**Photoaffinity xanthocillin probe targets in the Acinetobacter baumannii ATCC 19606 membrane fraction**

Acinetobacter baumannii cells were treated with the photo-crosslinkable, clickable xanthocillin probe XPP or with solvent, and then UV-irradiated to trap proteins near the probe. Membrane fractions were clicked to biotin azide, and probe-linked proteins were enriched on avidin beads. Xanthocillin X is a lipophilic isonitrile antibiotic proposed to bind heme.

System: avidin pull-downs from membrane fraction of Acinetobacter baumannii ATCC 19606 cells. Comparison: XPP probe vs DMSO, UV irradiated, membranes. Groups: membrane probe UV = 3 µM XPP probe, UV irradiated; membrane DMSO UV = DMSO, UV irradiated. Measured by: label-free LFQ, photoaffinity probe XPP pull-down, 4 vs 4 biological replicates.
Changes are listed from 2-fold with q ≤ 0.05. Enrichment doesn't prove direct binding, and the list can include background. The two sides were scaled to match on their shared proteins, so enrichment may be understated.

Of 1091 proteins compared, 42 were enriched.

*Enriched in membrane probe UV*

| Gene name | Protein | Factor | Same direction in | q |
| --- | --- | --- | --- | --- |
| HMPREF0010_03537 | Carbapenem susceptibility porin CarO | 370× | 4/4 | 2e-05 |
| HMPREF0010_02166 | Uncharacterized protein | 22× | 4/4 | 9e-06 |
| HMPREF0010_01535 | Uncharacterized protein | 11× | 4/4 | 2e-05 |
| HMPREF0010_01944 | Gly-zipper_YMGG domain-containing protein | 7.5× | 4/4 | 0.0005 |
| HMPREF0010_03516 | Uncharacterized protein | 7× | 4/4 | 2e-05 |
| yaeT | Outer membrane protein assembly factor BamA | 6.1× | 4/4 | 0.03 |
| HMPREF0010_00742 | Peptidylprolyl isomerase | 6× | 4/4 | 0.002 |
| HMPREF0010_00593 | Putative acriflavine resistance protein A | 5.9× | 4/4 | 0.005 |
| HMPREF0010_02200 | Outer membrane lipoprotein Blc | 5.7× | 4/4 | 0.0009 |
| HMPREF0010_02365 | Uncharacterized protein | 5.7× | 4/4 | 0.002 |
| HMPREF0010_01272 | Conserved TM helix | 3.7× | 4/4 | 0.006 |
| HMPREF0010_03167 | Uncharacterized protein | 3.7× | 4/4 | 0.05 |
| HMPREF0010_02800 | Putative toxin-antitoxin system, toxin component | 3.4× | 4/4 | 0.0008 |
| HMPREF0010_02865 | Tat pathway signal sequence domain protein | 3.2× | 4/4 | 0.002 |
| HMPREF0010_02739 | Uncharacterized protein | 3.2× | 4/4 | 0.01 |
| HMPREF0010_02675 | Uncharacterized protein | 3.1× | 4/4 | 0.005 |
| HMPREF0010_00176 | RDD family protein | 3× | 4/4 | 0.005 |
| rplJ | 50S ribosomal protein L10 | 3× | 4/4 | 0.04 |
| yidC | Membrane protein insertase YidC | 2.9× | 4/4 | 0.0005 |
| HMPREF0010_01712 | Efflux transporter, RND family, MFP subunit | 2.9× | 4/4 | 0.003 |
| HMPREF0010_02821 | YcxB family protein | 2.8× | 4/4 | 0.002 |
| HMPREF0010_03489 | DUF2147 domain-containing protein | 2.7× | 4/4 | 0.02 |
| gltT | Probable proton/glutamate-aspartate symporter | 2.6× | 4/4 | 0.04 |
| HMPREF0010_01378 | OmpA family protein | 2.5× | 4/4 | 0.01 |
| HMPREF0010_02015 | Outer membrane porin, OprD family | 2.4× | 4/4 | 0.001 |
| calB | Aldehyde dehydrogenase | 2.3× | 4/4 | 0.0008 |
| atpF | ATP synthase subunit b | 2.3× | 4/4 | 0.0008 |
| HMPREF0010_02596 | Uncharacterized protein | 2.2× | 4/4 | 0.006 |
| HMPREF0010_00326 | Transcriptional regulator, HxlR family | 2.2× | 4/4 | 0.04 |
| HMPREF0010_02572 | Putative lysine-specific permease | 2.2× | 4/4 | 0.005 |
| HMPREF0010_02967 | Oxidoreductase, FAD/FMN-binding protein | 2.1× | 4/4 | 0.05 |
| HMPREF0010_02272 | Peptidase, M23 family | 2.1× | 4/4 | 0.01 |
| HMPREF0010_02060 | Uncharacterized protein | 2.1× | 4/4 | 0.05 |
| HMPREF0010_01358 | Uncharacterized protein | 2× | 4/4 | 0.03 |
| acrA | Acriflavine resistance protein A | 2× | 4/4 | 0.02 |

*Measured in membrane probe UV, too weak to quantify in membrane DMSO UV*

| Symbol | Protein name | Replicates detected |
| --- | --- | --- |
| HMPREF0010_01141 | Uncharacterized protein | 4/4 |
| HMPREF0010_02779 | Glyoxalase family protein | 4/4 |
| HMPREF0010_02606 | MlaD domain-containing protein | 4/4 |
| HMPREF0010_01532 | Activator of Hsp90 ATPase homologue 1/2-like C-terminal domain-containing protein | 4/4 |
| HMPREF0010_03392 | START domain protein | 4/4 |
| HMPREF0010_02622 | Globin | 4/4 |
| HMPREF0010_01940 | Outer membrane insertion signal domain protein | 4/4 |

The strongest hit is the carbapenem susceptibility porin CarO, and many other enriched proteins are outer membrane proteins, such as BamA, OmpA-family and OprD-family porins and lipoprotein Blc. This pattern suggests the hydrophobic probe accumulates in the envelope. A globin, a heme-binding protein, was detected only with probe.